## Slc31a1 (High affinity copper uptake protein 1), Mus musculus

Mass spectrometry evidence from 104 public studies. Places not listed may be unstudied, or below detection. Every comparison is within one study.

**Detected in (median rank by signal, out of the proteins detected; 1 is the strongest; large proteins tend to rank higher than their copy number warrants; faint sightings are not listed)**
- spinal cord stem cell cultures  no. 300 of 7700 (1 study)
- cultured microglia  no. 800 of 7000 (1 study)
- bone marrow-derived macrophages (Mus musculus with Mycobacterium avium)  no. 810 of 2100 (1 study)
- peritoneal macrophages  no. 1800 of 6800 (1 study)
- MIN6 cells  no. 2200 of 8300 (1 study)
- cardiomyocytes  no. 1800 of 5500 (1 study)
- intestinal epithelial cells  no. 2300 of 7300 (1 study)
- saliva  no. 1300 of 2200 (1 study)
- neural progenitor cells  no. 2200 of 6300 (1 study)
- immortalized bone marrow-derived macrophages  no. 2300 of 6300 (1 study)
- bone marrow-derived macrophages  no. 2300 of 6200 (6 studies, 840 to 4100)
- sperm  no. 1600 of 2700 (1 study)
- spleen  no. 2900 of 8100 (3 studies, 1300 to 4800)
- BMA3.1A7 cells  no. 2500 of 5500 (1 study)
- liver  no. 2600 of 5800 (36 studies, middle half 1600 to 3200)
- ovary  no. 3200 of 7900 (1 study)
- spinal cord macrophages  no. 3300 of 8400 (1 study)
- J774A.1 cells  no. 2800 of 5900 (1 study)
- IMG microglial cells  no. 3300 of 7700 (2 studies, 2400 to 4100)
- Hepa 1-6 cells  no. 2500 of 4500 (1 study)
- hepatocytes  no. 3000 of 6600 (3 studies, 2600 to 3900)
- podocytes  no. 3300 of 7400 (1 study)
- C2C12 cells  no. 3300 of 7200 (1 study)
- colon epithelial cells  no. 3500 of 7300 (2 studies, 3300 to 3800)
- colon  no. 4100 of 9400 (2 studies, 4000 to 4300)
- RAW264.7 cells  no. 3400 of 6200 (1 study)
- ML-1 cells  no. 3600 of 7100 (1 study)
- microglia  no. 3600 of 7000 (5 studies, 870 to 6200)
- kidney  no. 3800 of 7700 (6 studies, 1500 to 4800)
- embryonic stem cells  no. 3100 of 4700 (2 studies, 3000 to 3100)
- brown adipose tissue  no. 3800 of 7000 (2 studies, 2800 to 4800)
- cerebral cortex  no. 3800 of 7000 (1 study)
- γδT17 cells  no. 3500 of 6100 (1 study)
- brain endothelial cells  no. 3900 of 7200 (1 study)
- hepatoma cells  no. 4400 of 8600 (1 study)
- jejunum  no. 4100 of 7600 (2 studies, 1900 to 6400)
- brain  no. 4200 of 7800 (3 studies, 3700 to 6200)
- hippocampus  no. 4300 of 6900 (4 studies, 4200 to 5000)
- stomach  no. 4600 of 7700 (1 study)
- visceral adipose tissue  no. 5000 of 8700 (1 study)
- intestine  no. 4700 of 7800 (2 studies, 4600 to 4900)
- fibroblasts  no. 4900 of 7900 (1 study)
- pancreatic cancer cells  no. 4900 of 7100 (1 study)
- subcutaneous adipose tissue  no. 5500 of 8700 (1 study)
- primary neurons  no. 5900 of 9200 (1 study)

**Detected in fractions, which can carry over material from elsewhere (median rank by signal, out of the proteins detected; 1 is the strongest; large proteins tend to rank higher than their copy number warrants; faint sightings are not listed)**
- liver, membranes  no. 350 of 1600 (1 study)
- MC3T3-E1 cells, matrix vesicles  no. 420 of 1600 (1 study)
- RAW264.7 cells, phagosomes  no. 670 of 2800 (1 study)
- E0771 LM2 cells, plasma membrane  no. 790 of 3300 (1 study)
- T-cell blasts, exosomes  no. 880 of 3500 (1 study)
- brain microvessels, microvascular fragments  no. 1800 of 9100 (1 study)
- bone marrow, membranes  no. 2500 of 8500 (1 study)

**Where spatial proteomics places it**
- plasma membrane  E14TG2a cells

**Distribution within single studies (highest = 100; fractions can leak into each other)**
- liver 100, kidney 69, brain 26
- BV-2 cells 100, cultured microglia 61, microglia 26
- liver 100, kidney 86, brain 47
- fractions of 4T1 cells: motile vesicles 100, small extracellular vesicles 87, 2800 g pellet 40, blebbisomes 38, down to large extracellular vesicles 14

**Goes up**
- LPS + IL-4 stimulation vs naive [primary B cells from mouse lymph nodes, activated in culture]: quantified only in LPS + IL-4 (n=3)
- activated vs naive [primary B cells from mouse lymph nodes]: 4.8-fold (n=3)
- LPS and IL-4 (24 h) vs naive [CD19+ B cells sorted from lymph nodes of adult C57BL/6 mice]: 4.7-fold (n=3)
- TLR9 ligand added vs none, in wild-type B cells stimulated with anti-IgM and anti-CD40 [splenic CD23+ B cells from mice, purified and stimulated in vitro]: 1.7-fold (n=4)
- TLR9 ligand added vs none, in Rock1 knockout B cells stimulated with anti-IgM and anti-CD40 [splenic CD23+ B cells from mice, purified and stimulated in vitro]: 1.9-fold (n=4)
- anti-CD40 (40 h) vs naive [B cells purified from lymph nodes of adult C57BL/6 mice]: 3.4-fold (n=3)
- anti-CD40 + IL-4 (40 h) vs naive [B cells purified from lymph nodes of adult C57BL/6 mice]: 3.3-fold (n=3)
- anti-IgM (40 h) vs naive [B cells purified from lymph nodes of adult C57BL/6 mice]: 5.3-fold (n=3)
- anti-IgM + anti-CD40 (40 h) vs naive [B cells purified from lymph nodes of adult C57BL/6 mice]: 4.3-fold (n=3); this study has 2 more such comparisons
- Compound 27 Elovl1 inhibitor (7 days) vs vehicle [membrane fraction of bone marrow cells from INR leukemic mice co-cultured with bone marrow endothelial cells]: 2.5-fold (n=3)
- LPS (10 ng/ml, 24 h) vs untreated [bone marrow-derived macrophages differentiated in vitro with M-CSF from C57BL/6J mice]: 2.1-fold (n=4)
- CD3/CD28 activation for 24 h vs non-stimulated, empty vector [primary CD4+ T cells from mice transduced with an empty vector]: 2.1-fold (n=4)
- CD3/CD28 activation for 48 h vs non-stimulated, empty vector [primary CD4+ T cells from mice transduced with an empty vector]: 3.1-fold (n=4)
- CD3/CD28 stimulation for 48 h vs not stimulated, Foxk1 knockout [CD8+ T cells from wild-type mice]: quantified only in KO 48 h (n=4)
- CYLD-deficient vs wild-type, day 3 of reprogramming [mouse embryonic fibroblasts and early iPSC colonies during reprogramming with Yamanaka factors]: 1.6-fold (n=3)
- CYLD-deficient vs wild-type, day 4 of reprogramming [mouse embryonic fibroblasts and early iPSC colonies during reprogramming with Yamanaka factors]: 1.8-fold (n=3)
- 72 h vs 0 h [mouse embryonic stem cell-derived gastruloids]: 1.9-fold (n=3)
- 96 h vs 0 h [mouse embryonic stem cell-derived gastruloids]: 2-fold (n=3)
- 120 h vs 0 h [mouse embryonic stem cell-derived gastruloids]: 1.8-fold (n=3)
- LPS (24 h) vs untreated, in wild type cells [immortalized adult-derived mouse microglial (IMG) cells]: 2-fold (n=3)
- LPS (24 h) vs untreated, in Kdm5b knockout cells [immortalized adult-derived mouse microglial (IMG) cells]: 1.6-fold (n=3)
- 4 weeks vs 1 week of age [kidney of C57BL/6J mice]: 1.6-fold (n=10)
- HCC recurrence vs no recurrence [distant normal liver tissue of mice with hepatocellular carcinoma]: 1.7-fold (n=7)
- Neisseria OMVs (50 µg/mL, 24 h) vs PBS [mouse macrophages in culture]: 1.5-fold (n=3)
- LPS (100 ng/ml, 24 h) vs untrained [macrophages differentiated in culture from mouse Hoxb8 progenitors with M-CSF]: 2.5-fold (n=4)
- poly(I:C) (10 µg/ml, 24 h) vs untrained [macrophages differentiated in culture from mouse Hoxb8 progenitors with M-CSF]: 1.8-fold (n=4)
- IgE and IL-4 vs untreated [cultured primary mouse mast cells]: 2.1-fold (n=4)
- IgE, IL-4 and IL-33 vs untreated [cultured primary mouse mast cells]: 1.6-fold (n=4)
- day 21 vs day 7 of osteogenic differentiation [matrix vesicles isolated from extracellular matrix of MC3T3-E1 mouse osteoblast cultures]: 1.7-fold (n=3)
- Cln3Δex7/8 homozygous vs control, at 3 months of age [acutely isolated (CD11b MACS) microglia from mice]: 1.6-fold (n=5)

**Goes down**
- 4 weeks vs 1 week of age [brain of C57BL/6J mice]: 1.9-fold (n=9)
- serum/LIF steady state vs 2iL ground state [mouse E14Tg2a embryonic stem cells]: quantified only in 2iL ground state (n=3)
- epiblast-like stem cells (72 h) vs 2iL ground state [mouse E14Tg2a embryonic stem cells]: quantified only in 2iL ground state (n=3)
- 2iL to serum/LIF for 1 day vs 2iL [mouse E14Tg2a embryonic stem cells]: quantified only in 2iL ground state (n=3)
- 2iL to serum/LIF for 3 days vs 2iL [mouse E14Tg2a embryonic stem cells]: quantified only in 2iL ground state (n=3)
- 2iL to serum/LIF for 7 days vs 2iL [mouse E14Tg2a embryonic stem cells]: 3.3-fold (n=3)
- NPLC0393 vs no NPLC0393, both with CCl4 [liver of male C57BL/6 mice]: 1.3-fold (n=3)
- advanced NASH (fibrotic) vs normal [liver of mice]: 1.5-fold (n=8)
- 24 h 2D culture of primary hepatocytes vs whole liver [primary hepatocytes isolated from liver of adult male C57BL/6NTac mice and 2D-cultured vs liver of adult male C57BL/6NTac mice]: quantified only in Liver (n=8)

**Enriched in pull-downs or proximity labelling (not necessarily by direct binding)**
- LysoTag lysosome IP vs mock IP, wild-type VPS35 [anti-HA pull-downs from immortalized mouse embryonic fibroblasts]: 8.1-fold (n=6)
- LysoTag lysosome IP vs mock IP, VPS35 D620N [anti-HA pull-downs from immortalized mouse embryonic fibroblasts]: 13-fold (n=6)
- LysoTag lysosome IP vs mock IP [anti-HA pull-downs from homozygous VPS35 D620N knock-in mouse embryonic fibroblasts]: 6-fold (n=6)

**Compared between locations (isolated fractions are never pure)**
- MoVes vs large EVs [extracellular vesicles from mouse 4T1 breast cancer cells]: 6.3-fold higher (n=3)
- kidney vs brain [Mus musculus]: 1.8-fold higher (n=2)
- liver vs brain [Mus musculus]: 3.9-fold higher (n=2)
- liver vs brain [Mus musculus]: 2.1-fold higher (n=2)
- TIS vs parental cell lysate [Mus musculus T-cell blasts]: 46-fold higher (n=3)
- exosomes vs parental cell lysate [Mus musculus T-cell blasts]: 17-fold higher (n=3)
- TIS vs parental cell lysate [Mus musculus T-cell blasts]: 15-fold higher (n=3)
- exosomes vs parental cell lysate [Mus musculus T-cell blasts]: 52-fold higher (n=3)